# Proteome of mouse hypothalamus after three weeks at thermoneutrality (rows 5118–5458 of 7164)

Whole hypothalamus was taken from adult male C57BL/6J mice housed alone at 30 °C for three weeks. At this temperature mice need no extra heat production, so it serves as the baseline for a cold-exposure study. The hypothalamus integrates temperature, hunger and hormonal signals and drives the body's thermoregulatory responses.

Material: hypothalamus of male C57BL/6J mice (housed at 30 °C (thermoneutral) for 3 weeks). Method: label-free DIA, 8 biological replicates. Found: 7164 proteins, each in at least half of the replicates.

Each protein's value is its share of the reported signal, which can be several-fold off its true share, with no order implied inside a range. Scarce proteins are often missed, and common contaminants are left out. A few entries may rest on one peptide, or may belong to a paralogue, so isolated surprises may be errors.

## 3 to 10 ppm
Phosphatidylcholine translocator ABCB4 (Abcb4/Abcb1a/Abcb6); Arf-GAP with coiled-coil, ANK repeat and PH domain-containing protein 2 (Acap2); Activin receptor type-1 (Acvr1); Adenylate cyclase type 6 (Adcy6); Ferroptosis suppressor protein 1 (Aifm2); A-kinase anchor protein 9 (Akap9); RAC-beta serine/threonine-protein kinase (Akt2); AKT-interacting protein (Aktip); Dol-P-Glc:Glc(2)Man(9)GlcNAc(2)-PP-Dol alpha-1,2-glucosyltransferase (Alg10b); Alsin (Als2); Anaphase-promoting complex subunit 5 (Anapc5); Mineralization regulator ANKH (Ankh); Ankyrin repeat and SAM domain-containing protein 1A (Anks1a); AT-rich interactive domain-containing protein 1B (Arid1b); ADP-ribosylation factor-like protein 2-binding protein (Arl2bp); ADP-ribosylation factor-like protein 5A (Arl5a); Aryl hydrocarbon receptor nuclear translocator 2 (Arnt2); Actin-related protein 2/3 complex subunit 1B (Arpc1b); Beta-arrestin-2 (Arrb2); Acid-sensing ion channel 2 (Asic2); Aspartate beta-hydroxylase domain-containing protein 2 (Asphd2); Probable phospholipid-transporting ATPase IIB (Atp9b); 5-azacytidine-induced protein 2 (Azi2).
B9 domain-containing protein 1 (B9d1); B9 domain-containing protein 2 (B9d2); Bromodomain-containing protein 3 (Brd3/Brd4); Carbonic anhydrase 3 (Ca3); Caveolin-2 (Cav2); Coiled-coil domain-containing protein 50 (Ccdc50); Coiled-coil domain-containing protein 85A (Ccdc85a); Coiled-coil domain-containing protein 9 (Ccdc9); Coiled-coil domain-containing protein 90B, mitochondrial (Ccdc90b); Centriole, cilia and spindle-associated protein (Ccsap); CDC42 small effector protein 2 (Cdc42se2); Cadherin-20 (Cdh20); Cyclin-dependent kinase 9 (Cdk9); Centrosomal protein of 112 kDa (Cep112); Cell growth regulator with EF hand domain protein 1 (Cgref1); Chromosome alignment-maintaining phosphoprotein 1 (Champ1); Rab proteins geranylgeranyltransferase component A 1 (Chm); H(+)/Cl(-) exchange transporter 5 (Clcn5); H(+)/Cl(-) exchange transporter 7 (Clcn7); COX assembly mitochondrial protein homolog (Cmc1); CCR4-NOT transcription complex subunit 11 (Cnot11); CCR4-NOT transcription complex subunit 2 (Cnot2); CCR4-NOT transcription complex subunit 4 (Cnot4).
CCR4-NOT transcription complex subunit 7 (Cnot7); Conserved oligomeric Golgi complex subunit 3 (Cog3); Collagen alpha-1(XV) chain (Col15a1); Cleavage and polyadenylation specificity factor subunit 2 (Cpsf2); Cellular retinoic acid-binding protein 2 (Crabp2/Crabp1); Cyclic AMP-responsive element-binding protein 1 (Creb1); Protein CREG1 (Creg1); Cleavage stimulation factor subunit 3 (Cstf3); CUE domain-containing protein 1 (Cuedc1); CWF19-like protein 1 (Cwf19l1); Fractalkine (Cx3cl1); Cytochrome b-245 chaperone 1 (Cybc1); Cytohesin-1 (Cyth1); Disabled homolog 2 (Dab2); DDB1- and CUL4-associated factor 11 (Dcaf11); Nucleolar RNA helicase 2 (Ddx21); DENN domain-containing protein 5B (Dennd5b); Decreased expression in renal and prostate cancer protein (Derpc); Dehydrogenase/reductase SDR family member 11 (Dhrs11); DNA (cytosine-5)-methyltransferase 1 (Dnmt1); Zinc finger protein ubi-d4 (Dpf2); Deoxyuridine 5'-triphosphate nucleotidohydrolase (Dut); Dymeclin (Dym).
Cytoplasmic dynein 2 heavy chain 1 (Dync2h1); Eukaryotic translation initiation factor 2A (Eif2a); Eukaryotic translation initiation factor 4E-binding protein 2 (Eif4ebp2); Endosome/lysosome-associated apoptosis and autophagy regulator family member 2 (Elapor2); Very long chain fatty acid elongase 4 (Elovl4); Echinoderm microtubule-associated protein-like 5 (Eml5); Uridylate-specific endoribonuclease (Endou); Adropin (Enho); Ectonucleoside triphosphate diphosphohydrolase 1 (Entpd1); Ectopic P granules protein 5 homolog (Epg5); Ephrin type-B receptor 1 (Ephb1); Erbin (Erbin); Exosome complex component RRP41 (Exosc4); Exosome complex component MTR3 (Exosc6); Protein FAM151B (Fam151b); Protein FAM185A (Fam185a); Fanconi-associated nuclease 1 (Fan1); F-box only protein 4 (Fbxo4); F-box only protein 44 (Fbxo44); Fetuin-B (Fetub); Leucine-rich repeat transmembrane protein FLRT3 (Flrt3); FERM domain-containing protein 8 (Frmd8); Tissue alpha-L-fucosidase (Fuca1).
Plasma alpha-L-fucosidase (Fuca2); Alpha-(1,6)-fucosyltransferase (Fut8); Gamma-aminobutyric acid receptor subunit alpha-5 (Gabra5); Polypeptide N-acetylgalactosaminyltransferase 14 (Galnt14/Galnt16); Galactose-1-phosphate uridylyltransferase (Galt); Glycerophosphoinositol inositolphosphodiesterase GDPD2 (Gdpd2); ARF GTPase-activating protein GIT2 (Git2); G kinase-anchoring protein 1 (Gkap1); Golgi-associated plant pathogenesis-related protein 1 (Glipr2); Glomulin (Glmn); Glypican-3 (Gpc3); Glypican-6 (Gpc6); Glutathione peroxidase 7 (Gpx7); Glutamate receptor-interacting protein 1 (Grip1); Metabotropic glutamate receptor 4 (Grm4); General transcription factor IIF subunit 2 (Gtf2f2); Translation factor Guf1, mitochondrial (Guf1); H-2 class I histocompatibility antigen, D-B alpha chain (H2-D1); H-2 class I histocompatibility antigen, Q10 alpha chain (H2-Q10/H2-D1); E3 ubiquitin-protein ligase HECW2 (Hecw2); Methyltransferase HEMK2 (Hemk2); E3 ubiquitin-protein ligase HERC2 (Herc2); Protein HGH1 homolog (Hgh1).
Heparan sulfate 2-O-sulfotransferase 1 (Hs2st1); Intraflagellar transport protein 74 homolog (Ift74); Insulin-like growth factor 1 receptor (Igf1r); Ig gamma-1 chain C region secreted form (Ighg1); Protein ILRUN (Ilrun); Type II inositol 1,4,5-trisphosphate 5-phosphatase (Inpp5b); Integrator complex subunit 4 (Ints4); Inositol hexakisphosphate kinase 1 (Ip6k1); Importin-11 (Ipo11); Importin-13 (Ipo13); Immunity-related GTPase family M protein 1 (Irgm1); Immunoglobulin superfamily containing leucine-rich repeat protein 2 (Islr2); Integrin alpha-1 (Itga1); Integrin alpha-M (Itgam); Inter-alpha-trypsin inhibitor heavy chain H1 (Itih1); Influenza virus NS1A-binding protein homolog (Ivns1abp); Junction-mediating and -regulatory protein (Jmy); Junctophilin-3 (Jph3); Potassium voltage-gated channel subfamily B member 2 (Kcnb2); Voltage-gated potassium channel KCNC2 (Kcnc2); Potassium channel subfamily K member 1 (Kcnk1); BTB/POZ domain-containing protein KCTD4 (Kctd4); Dyslexia-associated protein KIAA0319-like protein (Kiaa0319l).
Kinesin-like protein KIF1B (Kif1b); Kinesin light chain 4 (Klc4); Phospholysine phosphohistidine inorganic pyrophosphate phosphatase (Lhpp); Lipoyl synthase, mitochondrial (Lias); LIM domain and actin-binding protein 1 (Lima1); Leishmanolysin-like peptidase (Lmln); Lysophosphatidylcholine acyltransferase 1 (Lpcat1); Lanosterol synthase (Lss); Latent-transforming growth factor beta-binding protein 4 (Ltbp4); Leucine zipper protein 2 (Luzp2); Cell growth-regulating nucleolar protein (Lyar); Ly6/PLAUR domain-containing protein 1 (Lypd1); LYR motif-containing protein 9 (Lyrm9); Alpha-mannosidase 2x (Man2a2); Epididymis-specific alpha-mannosidase (Man2b2); Dual specificity mitogen-activated protein kinase kinase 3 (Map2k3/Map2k6); C-Jun-amino-terminal kinase-interacting protein 1 (Mapk8ip1); C-Jun-amino-terminal kinase-interacting protein 2 (Mapk8ip2); Nucleotidyltransferase MB21D2 (Mb21d2); Myocyte-specific enhancer factor 2D (Mef2d); Mitofusin-1 (Mfn1); [F-actin]-monooxygenase MICAL1 (Mical1); MICAL-like protein 1 (Micall1).
Mitoguardin 1 (Miga1); E3 ubiquitin-protein ligase makorin-2 (Mkrn2); MAGUK p55 subfamily member 7 (Mpp7); Large ribosomal subunit protein bL32m (Mrpl32); Large ribosomal subunit protein bL33m (Mrpl33); Large ribosomal subunit protein mL42 (Mrpl42); Small ribosomal subunit protein uS12m (Mrps12); Small ribosomal subunit protein uS17m (Mrps17); Small ribosomal subunit protein bS18m (Mrps18c); Small ribosomal subunit protein mS35 (Mrps35); Metastasis-associated protein MTA3 (Mta3); Myotubularin (Mtm1); 5-taurinomethyluridine-[tRNA] synthase subunit MTO1, mitochondrial (Mto1); Methionine synthase (Mtr); Exosome RNA helicase MTR4 (Mtrex); Peptide chain release factor 1, mitochondrial (Mtrf1); Peptide chain release factor 1-like, mitochondrial (Mtrf1l); Microsomal triglyceride transfer protein large subunit (Mttp); Maturin (Mturn); Microtubule-associated tumor suppressor candidate 2 homolog (Mtus2); Myosin light chain 4 (Myl4); Myosin-IIIb (Myo3b); Mitotic-spindle organizing protein 1 (Mzt1).
RNA cytidine acetyltransferase (Nat10); Nuclear receptor corepressor 2 (Ncor2); NADPH-dependent diflavin oxidoreductase 1 (Ndor1); Negative elongation factor D (Nelfcd); Merlin (Nf2); Nocturnin (Noct); H/ACA ribonucleoprotein complex subunit 3 (Nop10); Neuronal pentraxin-2 (Nptx2); Glucocorticoid receptor (Nr3c1); Cytosolic Fe-S cluster assembly factor NUBP2 (Nubp2); NAD-capped RNA hydrolase NUDT12 (Nudt12); 8-oxo-dGDP phosphatase NUDT18 (Nudt18); Acyl-coenzyme A diphosphatase NUDT19 (Nudt19); Nucleoporin Nup43 (Nup43); Nucleoporin p58/p45 (Nup58); Nuclear valosin-containing protein-like (Nvl); Noelin-2 (Olfm2); Oligophrenin-1 (Ophn1); Oxysterol-binding protein-related protein 9 (Osbpl9); Ig gamma-3 chain C region (P03987); RNA polymerase II-associated factor 1 homolog (Paf1); Bifunctional 3'-phosphoadenosine 5'-phosphosulfate synthase 2 (Papss2); Partitioning defective 3 homolog (Pard3).
InaD-like protein (Patj/Mpdz); mRNA (2'-O-methyladenosine-N(6)-)-methyltransferase (Pcif1); Pecanex-like protein 4 (Pcnx4); Platelet-derived growth factor receptor beta (Pdgfrb); Peroxisomal ATPase PEX1 (Pex1); Peroxisomal membrane protein 11B (Pex11b); Phosphorylase b kinase gamma catalytic chain, skeletal muscle/heart isoform (Phkg1); Phytanoyl-CoA dioxygenase domain-containing protein 1 (Phyhd1); PTB-containing, cubilin and LRP1-interacting protein (Pid1); Phosphatidylinositol 4,5-bisphosphate 3-kinase catalytic subunit alpha isoform (Pik3ca); 1-phosphatidylinositol 3-phosphate 5-kinase (Pikfyve); Phospholipase D2 (Pld2); Pleckstrin homology domain-containing family B member 2 (Plekhb2); Pleckstrin homology domain-containing family O member 2 (Plekho2); Plexin domain-containing protein 2 (Plxdc2); DNA polymerase delta subunit 2 (Pold2); Protein phosphatase 1L (Ppm1l); 5'-AMP-activated protein kinase catalytic subunit alpha-2 (Prkaa2); 5'-AMP-activated protein kinase subunit beta-1 (Prkab1); Pre-mRNA-splicing factor 38A (Prpf38a); Proteasome subunit beta type-8 (Psmb8); PSME3-interacting protein (Psme3ip1); Peroxisomal membrane protein 2 (Pxmp2).
Peroxisomal membrane protein 4 (Pxmp4); Uncharacterized protein C1orf21 homolog (Q8K207); UPF0729 protein C18orf32 homolog (Q91WE4); Ras-related protein Rab-17 (Rab17); Ras-related protein Rab-28 (Rab28); RNA-binding Raly-like protein (Ralyl); Putative RNA-binding protein 15B (Rbm15b); RNA-binding protein 5 (Rbm5); Retinol-binding protein 4 (Rbp4); Calcipressin-2 (Rcan2); Retinol dehydrogenase 11 (Rdh11); GTP-binding protein REM 2 (Rem2); DNA-binding protein Rfx5 (Rfx5); Rapamycin-insensitive companion of mTOR (Rictor); E3 ubiquitin-protein ligase RNF13 (Rnf13); RING finger protein 141 (Rnf141); Reactive oxygen species modulator 1 (Romo1); Ribosomal protein S6 kinase delta-1 (Rps6kc1); Rhotekin (Rtkn); Reticulon-4 receptor-like 2 (Rtn4rl2); Sal-like protein 2 (Sall2); Thialysine N-epsilon-acetyltransferase (Sat2); Secretory carrier-associated membrane protein 2 (Scamp2).
Retinoid-inducible serine carboxypeptidase (Scpep1); Protein transport protein Sec23B (Sec23b); Nucleoporin SEH1 (Seh1l); Sigma non-opioid intracellular receptor 1 (Sigmar1); Superkiller complex protein 3 (Skic3); Solute carrier family 12 member 4 (Slc12a4); Brain mitochondrial carrier protein 1 (Slc25a14); Mitochondrial ornithine transporter 1 (Slc25a15); Mitochondrial basic amino acids transporter (Slc25a29); Long-chain fatty acid transport protein 3 (Slc27a3); Acetyl-coenzyme A transporter 1 (Slc33a1); Large neutral amino acids transporter small subunit 4 (Slc43a2); High affinity cationic amino acid transporter 1 (Slc7a1); SWI/SNF-related matrix-associated actin-dependent regulator of chromatin subfamily A member 1 (Smarca1/Smarca5); SWI/SNF-related matrix-associated actin-dependent regulator of chromatin subfamily A-like protein 1 (Smarcal1); Nonsense-mediated mRNA decay factor SMG8 (Smg8); Acid sphingomyelinase-like phosphodiesterase 3b (Smpdl3b); Vinexin (Sorbs3); Cytospin-A (Specc1l); Protein spinster homolog 1 (Spns1); Sprouty-related, EVH1 domain-containing protein 2 (Spred2); Signal recognition particle 14 kDa protein (Srp14); Signal recognition particle 19 kDa protein (Srp19).
Serine/arginine-rich splicing factor 9 (Srsf9); RNA polymerase II subunit A C-terminal domain phosphatase SSU72 (Ssu72); Cohesin subunit SA-2 (Stag2/Stag1); AMSH-like protease (Stambpl1); Double-stranded RNA-binding protein Staufen homolog 1 (Stau1); Serine/threonine-protein kinase 11-interacting protein (Stk11ip); Syntaxin-3 (Stx3); Small ubiquitin-related modifier 3 (Sumo3); Symplekin (Sympk); Synaptopodin-2 (Synpo2); Transforming acidic coiled-coil-containing protein 2 (Tacc2); Serine/threonine-protein kinase TBK1 (Tbk1); F-box-like/WD repeat-containing protein TBL1X (Tbl1x); Treacle protein (Tcof1); Tudor domain-containing protein 7 (Tdrd7); Teneurin-3 (Tenm3); THO complex subunit 3 (Thoc3); Rho guanine nucleotide exchange factor TIAM1 (Tiam1); Mitochondrial import inner membrane translocase subunit Tim17-B (Timm17b); Mitochondrial import inner membrane translocase subunit Tim21 (Timm21); Transducin-like enhancer protein 3 (Tle3/Tle1/Tle4); Bax inhibitor 1 (Tmbim6); Transmembrane protein 121B (Tmem121b).
Transmembrane protein 143 (Tmem143); Transmembrane protein 178A (Tmem178a); Transmembrane protein 201 (Tmem201); Transmembrane protein 222 (Tmem222); Transmembrane protein 41A (Tmem41a); Transmembrane protein 50B (Tmem50b); Osmosensitive cation channel TMEM63C (Tmem63c); Transmembrane protein 94 (Tmem94); Tumor necrosis factor alpha-induced protein 8-like protein 3 (Tnfaip8l3); Apoptosis-stimulating of p53 protein 2 (Tp53bp2); EKC/KEOPS complex subunit Tp53rkb (Tp53rkb); Translocating chain-associated membrane protein 1 (Tram1); TSC22 domain family protein 4 (Tsc22d4); Tau-tubulin kinase 1 (Ttbk1); Tetratricopeptide repeat protein 9A (Ttc9); Gamma-tubulin complex component 6 (Tubgcp6); tRNA wybutosine-synthesizing protein 5 (Tyw5); Ubiquitin-associated domain-containing protein 1 (Ubac1); Ubiquitin-associated protein 1 (Ubap1); Ubiquitin-like protein 7 (Ubl7); Ufm1-specific protease 1 (Ufsp1); Vesicle transport protein USE1 (Use1); Valine--tRNA ligase, mitochondrial (Vars2).
Vacuolar ATPase assembly protein VMA12 (Vma12); Vomeronasal type-1 receptor 54 (Vmn1r54); Vacuolar protein sorting-associated protein 26C (Vps26c); Vacuolar protein-sorting-associated protein 36 (Vps36); Vacuolar protein sorting-associated protein 37A (Vps37a); Vitronectin (Vtn); 5'-3' exoribonuclease 1 (Xrn1); Y-box-binding protein 1 (Ybx1/Ybx3); Endoribonuclease ZC3H12A (Zc3h12a/Zc3h12c); Zinc finger CCCH domain-containing protein 18 (Zc3h18); Zinc finger CCCH domain-containing protein 4 (Zc3h4); Palmitoyltransferase ZDHHC14 (Zdhhc14); AN1-type zinc finger protein 1 (Zfand1); AN1-type zinc finger protein 2B (Zfand2b); Abscission/NoCut checkpoint regulator (Zfyve19); Zinc finger MYM-type protein 3 (Zmym3); Zinc finger protein 22 (Znf22); E3 ubiquitin-protein ligase ZNF598 (Znf598); U2 small nuclear ribonucleoprotein auxiliary factor 35 kDa subunit-related protein 2-like (Zrsr2-ps1).